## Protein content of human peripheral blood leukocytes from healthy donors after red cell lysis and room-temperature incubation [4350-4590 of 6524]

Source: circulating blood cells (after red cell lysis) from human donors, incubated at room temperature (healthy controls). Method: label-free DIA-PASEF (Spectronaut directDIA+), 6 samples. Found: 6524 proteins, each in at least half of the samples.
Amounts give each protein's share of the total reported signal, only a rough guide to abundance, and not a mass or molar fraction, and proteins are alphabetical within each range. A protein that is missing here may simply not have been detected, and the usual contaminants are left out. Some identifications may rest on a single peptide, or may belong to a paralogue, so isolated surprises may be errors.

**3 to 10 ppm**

- AAGAB
- ABCB10
- ABCF2
- ABRAXAS1
- ABTB3
- ACRBP
- ACTR3B
- AGPAT1
- AKAP12
- AKAP8L
- ALG3
- ANAPC1
- ATG16L1
- ATP1B1
- ATP7A
- B3GNT2
- BACH1
- BCAT1
- BCL11B
- BET1
- BLOC1S6
- BNIP2
- BRAP
- BTAF1
- BTF3
- C19orf12
- C2CD2L
- C2CD5
- C2orf88
- C8orf82
- C9
- CA13
- CARD19
- CASP2
- CASP9
- CCDC43
- CCDC91
- CD2
- CD27
- CD40
- CEBPA
- CFAP298-TCP10L
- CLASP1
- CLDN5
- CLIC3
- CMTM2
- CNNM3
- CNOT6L
- CNPY4
- COG1
- COG4
- COG8
- COMTD1
- CRTAP
- CSGALNACT2
- CTBP2
- CTNNBL1
- CTSW
- CYP27A1
- DEGS1
- DHPS
- DHTKD1
- DNAJC11
- ELL
- ELP4
- ELP5
- EMSY
- ENGASE
- ERICH1
- FAM32A
- FAM91A1
- FBXO45
- FGD4
- FHIT
- FIBP
- FLAD1
- FNBP4
- FNDC3A
- FOCAD
- FPR1
- FUCA2
- FUS
- GCC1
- GCC2
- GCHFR
- GEMIN5
- GOLGA4
- GPN1
- GSK3A
- GTF2E1
- GTF2F1
- HAT1
- HAUS4
- HBZ
- HDAC4
- HERC3
- HOMER3
- IFIT2
- IGHE
- IGKV2D-24/IGKV2-24
- IL2RG
- IL6R
- ING4
- INTS1
- INTS4
- IPO8
- JAK3
- KATNA1
- KIF13B
- KIN
- LARP4B
- LAT2
- LEPROTL1
- LRCH3
- MAPK9
- MAU2
- MEAK7
- MEPCE
- MGST3
- MKI67
- MOB3A
- MRPL17
- MRPL3
- MRPL34
- MRPL38
- MRPL48
- MRPS22
- MRPS7
- MT-ND6
- MTX1
- MVK
- NCBP3
- NCOA6
- NCOR1
- NDUFAF3
- NDUFV3
- NFATC1
- NFKB2
- NFKBIB
- NFS1
- NHEJ1
- NME7
- NOL7
- NOTCH2
- NR3C1
- NSD3
- NT5DC3
- NUDT2
- NUP43
- OCIAD2
- OGFRL1
- OSTM1
- OTUD4
- OTUD6B
- OVCA2
- P4HA1
- PCCB
- PCF11
- PCID2
- PDGFA
- PGGHG
- PHACTR4
- PHAX
- PHF23
- PLAU
- PLEKHM2
- PNPT1
- POLD1
- POLR1B
- PPFIA1
- PRXL2A
- RAB30
- RANBP10
- RBM23
- RCHY1
- RETREG3
- RFC3
- RFFL
- RGL2
- RIPK2
- RPL9
- RTL1
- RTN4IP1
- SCRN3
- SEC14L4
- SELENOO
- SERPINF1
- SH3BP2
- SHC1
- SHKBP1
- SHPK
- SIDT1
- SIRPB2
- SLC14A1
- SLC1A5
- SNX4
- SSNA1
- STAB1
- STK17B
- STX17
- SUDS3
- SUGP1
- SUSD3
- SYF2
- SZRD1
- TAF5
- TFCP2
- TFRC
- THNSL1
- THOC5
- THUMPD3
- TLE5
- TMEM102
- TMEM179B
- TMEM9B
- TMX2
- TPK1
- TRANK1
- TRIP10
- TRIP11
- TRIP4
- TRIP6
- TTC27
- TTC4
- UNK
- UPF3B
- USP25
- VEGFA
- VPS26C
- VPS52
- VWA8
- WDFY3
- WDR3
- YARS2
- YIPF4
- YIPF6
- ZBTB7B
- ZDHHC3
- ZMAT2
- ZSWIM8
- ZYG11B